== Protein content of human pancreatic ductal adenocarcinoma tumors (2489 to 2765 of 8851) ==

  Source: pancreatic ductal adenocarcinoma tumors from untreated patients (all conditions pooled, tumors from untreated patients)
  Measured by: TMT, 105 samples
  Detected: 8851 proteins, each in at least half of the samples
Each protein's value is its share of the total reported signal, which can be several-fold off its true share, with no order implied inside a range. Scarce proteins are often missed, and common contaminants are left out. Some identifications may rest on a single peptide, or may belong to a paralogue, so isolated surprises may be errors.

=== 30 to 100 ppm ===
Gene name,Protein
ABCF3,ATP-binding cassette sub-family F member 3
ACSS2,"Acetyl-coenzyme A synthetase, cytoplasmic"
AFAP1,Actin filament-associated protein 1
AKAP13,A-kinase anchor protein 13
AP3M1,AP-3 complex subunit mu-1
APPL2,DCC-interacting protein 13-beta
ARAP1,"Arf-GAP with Rho-GAP domain, ANK repeat and PH domain-containing protein 1"
ARFGEF1,Brefeldin A-inhibited guanine nucleotide-exchange protein 1
ARHGAP12,Rho GTPase-activating protein 12
ARHGAP18,Rho GTPase-activating protein 18
ARHGAP25,Rho GTPase-activating protein 25
ARHGEF6,Rho guanine nucleotide exchange factor 6
ARIH1,E3 ubiquitin-protein ligase ARIH1
ARL8B,ADP-ribosylation factor-like protein 8B
ARMC1,Armadillo repeat-containing protein 1
ARMC10,Armadillo repeat-containing protein 10
ASCC3,Activating signal cointegrator 1 complex subunit 3
ATAD3A,ATPase family AAA domain-containing protein 3A
ATP1B3,Sodium/potassium-transporting ATPase subunit beta-3
ATP6V1D,V-type proton ATPase subunit D
ATRN,Attractin
BCL2L15,Bcl-2-like protein 15
BPHL,Serine hydrolase BPHL
BPI,Bactericidal permeability-increasing protein
CBR3,Carbonyl reductase [NADPH] 3
CC2D1A,Coiled-coil and C2 domain-containing protein 1A
CCDC22,Coiled-coil domain-containing protein 22
CCDC50,Coiled-coil domain-containing protein 50
CCDC80,Coiled-coil domain-containing protein 80
CCDC91,Coiled-coil domain-containing protein 91
CDC42EP1,Cdc42 effector protein 1
CELA2B,Chymotrypsin-like elastase family member 2B
CERT1,Ceramide transfer protein
CLEC16A,Protein CLEC16A
CLIC2,Chloride intracellular channel protein 2
CLIP2,CAP-Gly domain-containing linker protein 2
CMC4,Cx9C motif-containing protein 4
COG5,Conserved oligomeric Golgi complex subunit 5
COL4A1,Collagen alpha-1(IV) chain
COMMD6,COMM domain-containing protein 6
COPG2,Coatomer subunit gamma-2
COPZ2,Coatomer subunit zeta-2
CPN2,Carboxypeptidase N subunit 2
CRMP1,Dihydropyrimidinase-related protein 1
CRYBG3,Very large A-kinase anchor protein
CSNK1A1,Casein kinase I isoform alpha
CTTNBP2NL,CTTNBP2 N-terminal-like protein
CUL4B,Cullin-4B
CWC15,Spliceosome-associated protein CWC15 homolog
CXADR,Coxsackievirus and adenovirus receptor
DCTD,Deoxycytidylate deaminase
DDI2,Protein DDI1 homolog 2
DDX18,ATP-dependent RNA helicase DDX18
DENND3,DENN domain-containing protein 3
DENND4C,DENN domain-containing protein 4C
DHX16,Pre-mRNA-splicing factor ATP-dependent RNA helicase DHX16
DHX29,ATP-dependent RNA helicase DHX29
DLGAP4,Disks large-associated protein 4
DNAJC1,DnaJ homolog subfamily C member 1
DOCK8,Dedicator of cytokinesis protein 8
DPM1,Dolichol-phosphate mannosyltransferase subunit 1
DRG1,Developmentally-regulated GTP-binding protein 1
DSC2,Desmocollin-2
EHHADH,Peroxisomal bifunctional enzyme
EIF2B2,Translation initiation factor eIF2B subunit beta
EIF2B5,Translation initiation factor eIF2B subunit epsilon
ELAPOR1,Endosome/lysosome-associated apoptosis and autophagy regulator 1
EMC8,ER membrane protein complex subunit 8
ENG,Endoglin
ENPP1,Ectonucleotide pyrophosphatase/phosphodiesterase family member 1
ENSG00000173531,
EPB41,Protein 4.1
EPS8,Epidermal growth factor receptor kinase substrate 8
ERI3,ERI1 exoribonuclease 3
EXOSC10,Exosome complex component 10
EXOSC5,Exosome complex component RRP46
F11R,Junctional adhesion molecule A
FAF2,FAS-associated factor 2
FAM91A1,Protein FAM91A1
FAT1,Protocadherin Fat 1
FCER1G,High affinity immunoglobulin epsilon receptor subunit gamma
FDXR,"NADPH:adrenodoxin oxidoreductase, mitochondrial"
FKBP11,Peptidyl-prolyl cis-trans isomerase FKBP11
FNTA,Protein farnesyltransferase/geranylgeranyltransferase type-1 subunit alpha
FOCAD,Focadhesin
FOXK1,Forkhead box protein K1
FTO,Alpha-ketoglutarate-dependent dioxygenase FTO
FUCA2,Plasma alpha-L-fucosidase
FXR1,RNA-binding protein FXR1
GAK,Cyclin-G-associated kinase
GBF1,Golgi-specific brefeldin A-resistance guanine nucleotide exchange factor 1
GEMIN5,Gem-associated protein 5
GFM1,"Elongation factor G, mitochondrial"
GGCT,Gamma-glutamylcyclotransferase
GGPS1,Geranylgeranyl pyrophosphate synthase
GLTP,Glycolipid transfer protein
GNPDA2,Glucosamine-6-phosphate deaminase 2
GOSR1,Golgi SNAP receptor complex member 1
GPX2,Glutathione peroxidase 2
GTPBP4,GTP-binding protein 4
GULP1,PTB domain-containing engulfment adapter protein 1
HAAO,"3-hydroxyanthranilate 3,4-dioxygenase"
HABP2,Factor VII-activating protease
HACD3,Very-long-chain (3R)-3-hydroxyacyl-CoA dehydratase 3
HK3,Hexokinase-3
HLA-C,"HLA class I histocompatibility antigen, C alpha chain"
HLA-DPB1,"HLA class II histocompatibility antigen, DP beta 1 chain"
HOOK2,Protein Hook homolog 2
IDH3G,"Isocitrate dehydrogenase [NAD] subunit gamma, mitochondrial"
IGF2BP2,Insulin-like growth factor 2 mRNA-binding protein 2
IGF2BP3,Insulin-like growth factor 2 mRNA-binding protein 3
IKBKG,NF-kappa-B essential modulator
INPP4B,Inositol polyphosphate 4-phosphatase type II
INPP5D,"Phosphatidylinositol 3,4,5-trisphosphate 5-phosphatase 1"
IPO9,Importin-9
ISCU,Iron-sulfur cluster assembly enzyme ISCU
ISYNA1,Inositol-3-phosphate synthase 1
ITGA11,Integrin alpha-11
JPT1,Jupiter microtubule associated homolog 1
LAMTOR2,Ragulator complex protein LAMTOR2
LAMTOR5,Ragulator complex protein LAMTOR5
LETM1,Mitochondrial proton/calcium exchanger protein
LGALS2,Galectin-2
LPCAT2,Lysophosphatidylcholine acyltransferase 2
LSM7,U6 snRNA-associated Sm-like protein LSm7
LSR,Lipolysis-stimulated lipoprotein receptor
LZTFL1,Leucine zipper transcription factor-like protein 1
MACROD1,ADP-ribose glycohydrolase MACROD1
MAMDC2,MAM domain-containing protein 2
MAN2A1,Alpha-mannosidase 2
MAN2C1,Alpha-mannosidase 2C1
MAP7,Ensconsin
MAP7D1,MAP7 domain-containing protein 1
MAPRE3,Microtubule-associated protein RP/EB family member 3
MATN2,Matrilin-2
MAVS,Mitochondrial antiviral-signaling protein
MCAM,Cell surface glycoprotein MUC18
MCM4,DNA replication licensing factor MCM4
MDC1,Mediator of DNA damage checkpoint protein 1
MEAK7,MTOR-associated protein MEAK7
METTL3,N(6)-adenosine-methyltransferase catalytic subunit METTL3
MFAP5,Microfibrillar-associated protein 5
MGMT,Methylated-DNA--protein-cysteine methyltransferase
MIB1,E3 ubiquitin-protein ligase MIB1
MICAL1,[F-actin]-monooxygenase MICAL1
MICALL2,MICAL-like protein 2
MICOS13,MICOS complex subunit MIC13
MME,Neprilysin
MMP14,Matrix metalloproteinase-14
MSH2,DNA mismatch repair protein Msh2
MSRA,Mitochondrial peptide methionine sulfoxide reductase
MTR,Methionine synthase
MVD,Diphosphomevalonate decarboxylase
MX2,Interferon-induced GTP-binding protein Mx2
MYO1F,Unconventional myosin-If
NAA10,N-alpha-acetyltransferase 10
NAA50,N-alpha-acetyltransferase 50
NAXD,ATP-dependent (S)-NAD(P)H-hydrate dehydratase
NCBP1,Nuclear cap-binding protein subunit 1
NCEH1,Neutral cholesterol ester hydrolase 1
NDRG2,Protein NDRG2
NEK6,Serine/threonine-protein kinase Nek6
NENF,Neudesin
NRCAM,Neuronal cell adhesion molecule
NUFIP2,FMR1-interacting protein NUFIP2
NUP155,Nuclear pore complex protein Nup155
NUP35,Nucleoporin NUP35
NUP58,Nucleoporin p58/p45
OAT,"Ornithine aminotransferase, mitochondrial"
PARP9,Protein mono-ADP-ribosyltransferase PARP9
PBLD,Phenazine biosynthesis-like domain-containing protein
PBXIP1,Pre-B-cell leukemia transcription factor-interacting protein 1
PC,"Pyruvate carboxylase, mitochondrial"
PCSK1,Neuroendocrine convertase 1
PCYT2,Ethanolamine-phosphate cytidylyltransferase
PDHX,"Pyruvate dehydrogenase protein X component, mitochondrial"
PDP1,"[Pyruvate dehydrogenase [acetyl-transferring]]-phosphatase 1, mitochondrial"
PDPR,"Pyruvate dehydrogenase phosphatase regulatory subunit, mitochondrial"
PLAA,Phospholipase A-2-activating protein
PLBD2,Putative phospholipase B-like 2
PLCB2,"1-phosphatidylinositol 4,5-bisphosphate phosphodiesterase beta-2"
PLCB3,"1-phosphatidylinositol 4,5-bisphosphate phosphodiesterase beta-3"
PLCD1,"1-phosphatidylinositol 4,5-bisphosphate phosphodiesterase delta-1"
PLXDC2,Plexin domain-containing protein 2
PMPCA,Mitochondrial-processing peptidase subunit alpha
PNPT1,"Polyribonucleotide nucleotidyltransferase 1, mitochondrial"
PODXL,Podocalyxin
POLR2B,DNA-directed RNA polymerase II subunit RPB2
PON2,Serum paraoxonase/arylesterase 2
PPIE,Peptidyl-prolyl cis-trans isomerase E
PPP1R11,E3 ubiquitin-protein ligase PPP1R11
PPP1R13L,RelA-associated inhibitor
PRPS1,Ribose-phosphate pyrophosphokinase 1
PRXL2A,Peroxiredoxin-like 2A
PTER,N-acetyltaurine hydrolase
PTGES,Prostaglandin E synthase
RAB11FIP1,Rab11 family-interacting protein 1
RAB11FIP5,Rab11 family-interacting protein 5
RAB21,Ras-related protein Rab-21
RAB35,Ras-related protein Rab-35
RABL3,Rab-like protein 3
RALB,Ras-related protein Ral-B
RASA1,Ras GTPase-activating protein 1
RBBP9,Serine hydrolase RBBP9
RBP2,Retinol-binding protein 2
RHEB,GTP-binding protein Rheb
RMDN3,Regulator of microtubule dynamics protein 3
RNASEH2B,Ribonuclease H2 subunit B
RNF114,E3 ubiquitin-protein ligase RNF114
RNPS1,RNA-binding protein with serine-rich domain 1
RPA3,Replication protein A 14 kDa subunit
RPRD1B,Regulation of nuclear pre-mRNA domain-containing protein 1B
RPS6KA1,Ribosomal protein S6 kinase alpha-1
S100A14,Protein S100-A14
S100B,Protein S100-B
SCAF4,SR-related and CTD-associated factor 4
SEC24B,Protein transport protein Sec24B
SEL1L,Protein sel-1 homolog 1
SELENOF,Selenoprotein F
SERPINI2,Serpin I2
SH3D19,SH3 domain-containing protein 19
SKIC2,Superkiller complex protein 2
SLAIN2,SLAIN motif-containing protein 2
SLC25A4,ADP/ATP translocase 1
SLC3A2,Amino acid transporter heavy chain SLC3A2
SLFN5,Schlafen family member 5
SNAP23,Synaptosomal-associated protein 23
SNCG,Gamma-synuclein
SNRPD1,Small nuclear ribonucleoprotein Sm D1
SPCS1,Signal peptidase complex subunit 1
SPECC1,Cytospin-B
SRSF11,Serine/arginine-rich splicing factor 11
STAB1,Stabilin-1
STAM2,Signal transducing adapter molecule 2
STK39,STE20/SPS1-related proline-alanine-rich protein kinase
STXBP1,Syntaxin-binding protein 1
SUN2,SUN domain-containing protein 2
TATDN1,Deoxyribonuclease TATDN1
TBCC,Tubulin-specific chaperone C
TBL1XR1,F-box-like/WD repeat-containing protein TBL1XR1
TM9SF4,Transmembrane 9 superfamily member 4
TMED4,Transmembrane emp24 domain-containing protein 4
TMEM119,Transmembrane protein 119
TMEM263,Transmembrane protein 263
TMEM87A,Transmembrane protein 87A
TMOD1,Tropomodulin-1
TMT1A,Thiol S-methyltransferase TMT1A
TOMM34,Mitochondrial import receptor subunit TOM34
TOMM5,Mitochondrial import receptor subunit TOM5 homolog
TRAPPC8,Trafficking protein particle complex subunit 8
TTC1,Tetratricopeptide repeat protein 1
TXNDC9,Thioredoxin domain-containing protein 9
UBE2L3,Ubiquitin-conjugating enzyme E2 L3
UBE4A,Ubiquitin conjugation factor E4 A
UBL5,Ubiquitin-like protein 5
UBXN1,UBX domain-containing protein 1
UCHL5,Ubiquitin carboxyl-terminal hydrolase isozyme L5
USP47,Ubiquitin carboxyl-terminal hydrolase 47
USP9X,Ubiquitin carboxyl-terminal hydrolase 9X
VAV2,Guanine nucleotide exchange factor VAV2
VPS18,Vacuolar protein sorting-associated protein 18 homolog
VPS26B,Vacuolar protein sorting-associated protein 26B
VPS36,Vacuolar protein-sorting-associated protein 36
VPS45,Vacuolar protein sorting-associated protein 45
WDR11,WD repeat-containing protein 11
WDR43,WD repeat-containing protein 43
WDR44,WD repeat-containing protein 44
WDR77,Methylosome protein WDR77
WDR91,WD repeat-containing protein 91
WNK1,Serine/threonine-protein kinase WNK1
YIF1A,Protein YIF1A
YLPM1,YLP motif-containing protein 1
YTHDC2,3'-5' RNA helicase YTHDC2
YY1,Transcriptional repressor protein YY1
ZC3H14,Zinc finger CCCH domain-containing protein 14
ZMYM4,Zinc finger MYM-type protein 4
ZNF280B,Zinc finger protein 280B